# Homo sapiens Raftlin (RFTN1) [Q14699] (entries 1 to 255 of 765)

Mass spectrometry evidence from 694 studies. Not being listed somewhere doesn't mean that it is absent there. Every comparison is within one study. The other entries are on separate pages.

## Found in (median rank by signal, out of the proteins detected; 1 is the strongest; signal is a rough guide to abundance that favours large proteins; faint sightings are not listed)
* mature monocyte-derived dendritic cells: #300 of 3800 (1 study)
* mature monocyte-derived dendritic cells (Homo sapiens with human herpesvirus 1): #350 of 3800 (1 study)
* monocyte-derived mature dendritic cells: #370 of 3900 (1 study)
* soleus muscle: #460 of 5800 (1 study)
* mature monocyte-derived dendritic cells (Homo sapiens with human herpesvirus 2): #400 of 3800 (1 study)
* cancer-associated fibroblasts: #540 of 6700 (2 studies, 460 to 630)
* monocyte-derived mature dendritic cells (Homo sapiens with Human alphaherpesvirus 1): #420 of 3900 (1 study)
* monocyte-derived mature dendritic cells (Homo sapiens with Human alphaherpesvirus 2): #420 of 3900 (1 study)
* RC-K8 cells: #660 of 7800 (1 study)
* HFFF2 cells: #630 of 6700 (1 study)
* JJN-3 cells: #710 of 8400 (1 study)
* lymphoblastoid cells: #460 of 3600 (2 studies, 450 to 480)
* iPSC-derived astrocytes (Homo sapiens with JC polyomavirus): #690 of 7600 (1 study)
* parietal cortex: #510 of 3700 (1 study)
* astrocytes (Homo sapiens with Severe acute respiratory syndrome coronavirus 2): #650 of 5600 (1 study)
* astrocytes (Homo sapiens with Human immunodeficiency virus 1 with Severe acute respiratory syndrome coronavirus 2): #680 of 5600 (1 study)
* ReN-derived astrocytes: #440 of 2300 (1 study)
* C-28/I2 cells: #570 of 3800 (1 study)
* SD-1 cells: #710 of 5700 (1 study)
* iPSC-derived cardiac cells: #780 of 6800 (1 study)
* cultured adipocytes: #830 of 6000 (1 study)
* OVCAR-8 cells: #760 of 4100 (2 studies, 350 to 1200)
* synovial fibroblasts: #930 of 6000 (1 study)
* placental villi: #700 of 3200 (1 study)
* hepatic stellate cells: #990 of 6400 (1 study)
* placental villi (Homo sapiens with Zika virus): #700 of 3200 (1 study)
* fibroblasts (Homo sapiens with Human betaherpesvirus 5): #1000 of 6900 (1 study)
* Ramos cells: #860 of 4500 (5 studies, 430 to 1300)
* prefrontal cortex: #1200 of 8500 (1 study)
* KCNR cells: #1200 of 8700 (1 study)
* nasal mucosa: #840 of 4000 (1 study)
* brown adipocytes: #740 of 3100 (1 study)
* MRC-5 cells (Homo sapiens with Simian adenovirus Y25 with Severe acute respiratory syndrome coronavirus 2): #1000 of 5900 (1 study)
* fibroblasts (Homo sapiens with Murine respirovirus): #1200 of 7300 (1 study)
* HFE145 cells: #680 of 2400 (1 study)
* mesangial cells: #1200 of 6800 (1 study)
* NB1 cells: #1300 of 8300 (2 studies, 580 to 2000)
* pleura: #1100 of 5500 (1 study)
* bone marrow stromal stem cells: #900 of 3700 (1 study)
* tonsil: #1100 of 5000 (1 study)
* gastric tumor tissue immune cells: #600 of 1600 (1 study)
* anus: #770 of 2600 (1 study)
* skeletal muscle myotubes: #920 of 3400 (2 studies, 780 to 1100)
* HSMM-C3 cells: #1000 of 4100 (1 study)
* kidney tubular epithelial cells: #1600 of 9200 (1 study)
* bone marrow mesenchymal stromal cells: #1100 of 4800 (2 studies, 950 to 1300)
* N/TERT-1 keratinocytes: #1400 of 6900 (1 study)
* carotid atherosclerotic plaque: #900 of 3000 (2 studies, 800 to 1000)
* H226 cells: #920 of 3100 (1 study)
* gastric tumor stroma: #650 of 1500 (1 study)
* lung microvascular endothelial cells: #1100 of 4600 (1 study)
* Mast97 cells: #1600 of 8700 (1 study)
* OCI-Ly1 cells: #1500 of 7900 (1 study)
* iPSC-derived myoblasts: #1300 of 5700 (1 study)
* differentiated SH-SY5Y cells: #610 of 1300 (1 study)
* cholangiocytes: #1500 of 7500 (1 study)
* glioblastoma cells: #1200 of 4800 (4 studies, 910 to 2700)
* HFFF-TERT fibroblasts (Homo sapiens with Vaccinia virus): #1400 of 6900 (2 studies, 1100 to 1800)
* metastatic pancreatic ductal adenocarcinoma tumor: #1400 of 7000 (1 study)
* KG-1 cells: #1300 of 6000 (1 study)
* proximal tubular epithelial cells: #1400 of 6400 (1 study)
* mural thrombus: #730 of 1700 (1 study)
* midbrain organoids: #1400 of 6300 (1 study)
* valve interstitial cells: #1600 of 7600 (1 study)
* KBM-7 cells: #1600 of 7500 (1 study)
* spleen: #1000 of 3200 (1 study)
* A549-ACE2 cells (Homo sapiens with Severe acute respiratory syndrome coronavirus 2): #1400 of 5700 (1 study)
* thoracic aorta: #1500 of 6800 (1 study)
* infrarenal aorta: #890 of 2300 (1 study)
* iPSC-derived cardiomyocytes: #1300 of 4600 (6 studies, 760 to 4000)
* cortical organoids: #1400 of 5400 (2 studies, 1100 to 1600)
* fibroblasts: #1400 of 5700 (6 studies, 630 to 2300)
* iPSC-derived retinal pigment epithelium: #1600 of 7600 (1 study)
* KG-1a cells: #1500 of 6000 (1 study)
* SH-SY5Y cells: #1600 of 7300 (14 studies, middle half 1100 to 3200)
* osteoblasts: #1600 of 7100 (1 study)
* CD4+ T cells: #1700 of 7700 (3 studies, 1600 to 2100)
* synovial membrane: #1600 of 7000 (1 study)
* dermal fibroblasts: #1400 of 5300 (10 studies, middle half 1200 to 1500)
* SK-N-BE(2) cells: #1700 of 7600 (1 study)
* HFFF-TERT fibroblasts: #1600 of 6900 (2 studies, 1100 to 2100)
* HBLAK cells: #950 of 2400 (1 study)
* glioblastoma tumor: #1100 of 3100 (1 study)
* Burkitt lymphoma tumor: #1400 of 4900 (1 study)
* pancreatic tumor: #1800 of 7600 (3 studies, 1500 to 2900)
* skin fibroblasts: #1300 of 4100 (9 studies, middle half 1200 to 1600)
* BT40 cells: #1400 of 4600 (1 study)
* LX-2 cells: #1700 of 7300 (2 studies, 1100 to 2400)
* HUVEC-CS cells: #1600 of 5900 (1 study)
* iPSC-derived endothelial cells: #1700 of 6700 (1 study)
* retinal pigment epithelium: #1700 of 7100 (1 study)
* SNU-423 cells: #1700 of 6600 (1 study)
* coronary artery smooth muscle cells: #1300 of 4000 (1 study)
* 3D bone model: #1200 of 3300 (1 study)
* regulatory T cells: #1200 of 3100 (1 study)
* visceral adipose tissue: #1000 of 2400 (2 studies, 960 to 1100)
* iPSC-derived astrocytes: #1800 of 6800 (4 studies, 350 to 3000)
* microglia: #1800 of 7200 (1 study)
* hippocampal graft (Homo sapiens with Mus musculus): #1900 of 7600 (1 study)
* cerebral cortex: #1600 of 5500 (4 studies, 1100 to 2800)
* iPSC-derived neural cells: #2000 of 8300 (1 study)
* Tig120 fibroblasts: #1300 of 3500 (1 study)
* cardiac organoids: #1600 of 5200 (2 studies, 1500 to 1600)
* mesenchymal stem cells: #1500 of 4800 (4 studies, 1200 to 2800)
* blood outgrowth endothelial cells: #2000 of 8300 (1 study)
* renal proximal tubular epithelial cells (Homo sapiens with BK polyomavirus): #1900 of 7500 (1 study)
* renal proximal tubular epithelial cells: #1900 of 7500 (1 study)
* LOUCY cells: #1300 of 3600 (1 study)
* subcutaneous adipose tissue: #1200 of 3100 (4 studies, 1000 to 2400)
* monocyte-derived macrophages: #1600 of 5000 (8 studies, middle half 1100 to 2000)
* CD34+ hematopoietic stem/progenitor cells: #1900 of 7000 (1 study)
* SUM159PT cells: #1700 of 5600 (3 studies, 1700 to 2800)
* premotor cortex: #1400 of 3700 (1 study)
* temporal artery: #1500 of 4200 (1 study)
* monocyte-derived dendritic cells: #1000 of 2100 (1 study)
* SK-N-SH cells: #1300 of 3300 (1 study)
* tumor: #1800 of 6200 (1 study)
* HFFF-TERT fibroblasts (Homo sapiens with Human betaherpesvirus 5): #1900 of 7000 (2 studies, 1100 to 2700)
* liver endothelial cells: #2100 of 8400 (1 study)
* umbilical vein endothelial cells: #1800 of 6200 (2 studies, 320 to 3300)
* BJ fibroblasts: #1100 of 2500 (1 study)
* NALM-6 cells: #2100 of 8100 (1 study)
* CA1 region of hippocampus: #1700 of 5300 (1 study)
* HFF-1 cells: #1600 of 4700 (4 studies, 1400 to 3300)
* perirhinal cortex: #1600 of 4900 (1 study)
* lentoid bodies: #2200 of 8700 (1 study)
* astrocytes: #1600 of 4800 (2 studies, 510 to 2700)
* SEM cells: #2100 of 8100 (1 study)
* ARPE-19 cells: #2100 of 8300 (1 study)
* meibomian gland carcinoma cells: #1400 of 3800 (1 study)
* D283 Med cells: #2300 of 9600 (1 study)
* ME-1 cells: #1800 of 5800 (1 study)
* myoblasts (Homo sapiens with Zika virus): #1300 of 3300 (1 study)
* A549-ACE2 cells (Homo sapiens with Severe acute respiratory syndrome-related coronavirus): #1800 of 5700 (1 study)
* cardiac fibroblasts: #1500 of 3900 (1 study)
* bronchial epithelial cells: #1700 of 5500 (1 study)
* bronchial epithelial cells (Homo sapiens with Severe acute respiratory syndrome coronavirus 2): #1700 of 5400 (1 study)
* liver sinusoidal endothelial cells: #2000 of 6800 (1 study)
* myotubes: #1200 of 2500 (3 studies, 920 to 1200)
* MRC-5 cells: #1600 of 4700 (2 studies, 870 to 2400)
* SK-N-SH cells (Homo sapiens with West Nile virus): #1300 of 3200 (1 study)
* intestine: #1200 of 2600 (1 study)
* SGBS preadipocytes: #1200 of 2600 (1 study)
* macrophages: #1500 of 3900 (1 study)
* neuroepithelial stem cells: #1400 of 3200 (1 study)
* circulating osteoprogenitor cells: #1300 of 2900 (1 study)
* SKM-1 cells: #1900 of 6000 (1 study)
* foreskin fibroblasts: #1300 of 3000 (3 studies, 680 to 1400)
* LPS141 cells: #2000 of 6600 (1 study)
* CD4+ CAR-T cells: #1700 of 5100 (1 study)
* 1BR3-hTERT cells: #2100 of 7400 (1 study)
* adipose-derived stem cells: #1400 of 3100 (1 study)
* glomerulus: #1300 of 2900 (2 studies, 920 to 1700)
* endothelial colony forming cells: #2200 of 8300 (1 study)
* skin-derived mast cells: #1600 of 4100 (1 study)
* SK-N-SH cells (Homo sapiens with Japanese encephalitis virus): #1400 of 3200 (1 study)
* THP-1 cells (Homo sapiens with Mycobacterium marinum): #1400 of 3100 (1 study)
* hTERT RPE-1 cells: #2100 of 7100 (3 studies, 1800 to 3100)
* dermal microvascular endothelial cells: #2000 of 6700 (2 studies, 1300 to 2700)
* EOL-1 cells: #1900 of 5900 (1 study)
* podocytes: #1300 of 2700 (2 studies, 1200 to 1300)
* bone marrow stromal cells: #1300 of 2800 (2 studies, 960 to 1700)
* bone marrow mesenchymal stem cells: #1900 of 5500 (2 studies, 1200 to 2500)
* TIG-3 cells: #2100 of 6700 (1 study)
* CD4+CCR6+ T cells: #1800 of 5000 (1 study)
* bronchial epithelial cells (Homo sapiens with Severe acute respiratory syndrome-related coronavirus): #1900 of 5400 (1 study)
* myospheres: #1300 of 2500 (1 study)
* Hs 578T cells: #1900 of 5600 (2 studies, 520 to 3300)
* dermal lymphatic endothelial cells: #1700 of 4600 (1 study)
* HFF-1 cells (Homo sapiens with Human betaherpesvirus 5): #1800 of 5100 (1 study)
* myoblasts: #1300 of 2700 (2 studies, 1300 to 1400)
* decidua: #1100 of 1900 (1 study)
* HSB-2 cells: #1500 of 3300 (1 study)
* temporal cortex: #1800 of 4800 (2 studies, 1400 to 2200)
* pancreatic neuroendocrine neoplasm: #2200 of 7000 (1 study)
* DKFZ-BT66 cells: #2000 of 5700 (1 study)
* iPSC-derived cortical neurons: #1900 of 5500 (2 studies, 800 to 3100)
* U1 cells (Homo sapiens with Human immunodeficiency virus 1): #2100 of 6400 (1 study)
* SK-N-SH cells (Homo sapiens with Severe acute respiratory syndrome coronavirus 2): #1800 of 4600 (1 study)
* A1847 cells: #1700 of 4400 (1 study)
* MDA-MB-231 cells: #1800 of 4900 (27 studies, middle half 1500 to 2100)
* RPTEC/TERT1 cells: #1700 of 4000 (1 study)
* U937 cells: #2100 of 6100 (4 studies, 1700 to 2200)
* heart left ventricle: #2200 of 6800 (2 studies, 1600 to 2800)
* liver spheroids: #2000 of 5900 (1 study)
* HLE-B3 cells: #1800 of 4600 (1 study)
* lung alveoli: #1100 of 1700 (1 study)
* adipose tissue mast cells: #1500 of 3000 (1 study)
* glomeruli: #1700 of 3800 (2 studies, 1100 to 2300)
* pericytes: #2200 of 6500 (1 study)
* lung tumor: #1900 of 4700 (5 studies, 900 to 3800)
* KGN cells: #1800 of 4100 (3 studies, 590 to 2600)
* bladder cancer cell lines: #1900 of 4900 (1 study)
* CD8+ T cell clones: #1500 of 2800 (1 study)
* lung: #1500 of 3100 (9 studies, middle half 1300 to 1900)
* CD8+ T cells: #1500 of 2800 (2 studies, 1200 to 1800)
* entorhinal cortex: #2000 of 4800 (1 study)
* conventional CD4+ T cells: #1600 of 3000 (1 study)
* IMR-90 cells: #2500 of 7500 (1 study)
* induced regulatory T cells: #1700 of 3500 (1 study)
* OCI-AML5 cells: #2200 of 5900 (1 study)
* BJ-5ta cells: #2300 of 6400 (1 study)
* RCC4 cells: #2300 of 6300 (1 study)
* RS4;11 cells: #2200 of 5800 (1 study)
* ALL-SIL cells: #1600 of 3300 (1 study)
* colon mucosa: #1900 of 4600 (2 studies, 1900 to 2000)
* brain: #2200 of 5700 (2 studies, 2000 to 2400)
* aortic endothelial cells: #2300 of 6100 (2 studies, 1500 to 3000)
* HFF-1 cells (Homo sapiens with Monkeypox virus): #1600 of 3000 (1 study)
* left ventricle myocardium: #1500 of 2700 (1 study)
* iPSC-derived microglia: #2400 of 6700 (2 studies, 1400 to 3300)
* HT-1080 cells: #2400 of 6600 (4 studies, 1800 to 2800)
* endothelial cells: #1900 of 4300 (1 study)
* MOLM-13 cells: #2000 of 4800 (4 studies, 1300 to 5500)
* olfactory neuroepithelial cells: #1600 of 2900 (1 study)
* white matter: #2400 of 6900 (1 study)
* hippocampus: #2000 of 4800 (3 studies, 1600 to 2600)
* mobilized peripheral blood CD34+ cells: #2700 of 8300 (1 study)
* dental pulp stem cells: #1900 of 4400 (1 study)
* bone marrow mesenchymal progenitor cells: #1700 of 3500 (1 study)
* GAMG cells: #2500 of 7000 (2 studies, 1500 to 3400)
* breast: #1900 of 4200 (2 studies, 1300 to 2600)
* blood platelets: #1800 of 3700 (2 studies, 1700 to 1900)
* head and neck squamous cell carcinoma tumor: #2800 of 9200 (1 study)
* cardiac endothelial cells: #2700 of 8400 (1 study)
* DKFZ-BT40 cells: #2200 of 5600 (1 study)
* right atrium: #2200 of 5200 (2 studies, 2000 to 2300)
* differentiated neural progenitor cells: #2300 of 5900 (1 study)
* peripheral blood mononuclear cells: #2300 of 6100 (4 studies, 1400 to 2900)
* CHME3 cells: #1800 of 3800 (1 study)
* skin mast cells: #1600 of 2900 (1 study)
* HepaRG cells: #1500 of 2400 (1 study)
* hCMEC/D3 cells: #2200 of 5500 (2 studies, 1700 to 2800)
* pancreatic tumor stroma: #1300 of 1900 (1 study)
* craniopharyngioma: #1800 of 3600 (1 study)
* NBL-S cells: #1900 of 3900 (1 study)
* femoral artery: #1800 of 3600 (1 study)
* bile duct: #2100 of 4600 (1 study)
* placenta barrier model: #2500 of 7000 (1 study)
* muscle-tendon tissue: #1700 of 3000 (1 study)
* WI-38 cells: #1500 of 2500 (1 study)
* occipital artery: #2000 of 4200 (1 study)
* right ventricle myocardium: #1600 of 2600 (1 study)
* RPE1 cells: #2200 of 5100 (2 studies, 1500 to 2900)
* ACHN cells: #1800 of 3400 (1 study)
* keratinocytes: #2200 of 4900 (1 study)
* left atrium: #2200 of 5300 (1 study)
* CD8+ CAR-T cells: #2500 of 6400 (1 study)
* cardiac microtissue: #1800 of 3300 (1 study)
* monocytes (Homo sapiens with Zika virus): #1700 of 2800 (1 study)
* pericytes (Homo sapiens with Severe acute respiratory syndrome coronavirus 2): #2500 of 6500 (1 study)
* PL-21 cells: #2400 of 5700 (1 study)
* thyroid gland: #2000 of 4100 (2 studies, 1900 to 2100)
* carotid artery: #1500 of 2200 (1 study)
* MDA-MB-231-LM2 cells: #2400 of 5600 (1 study)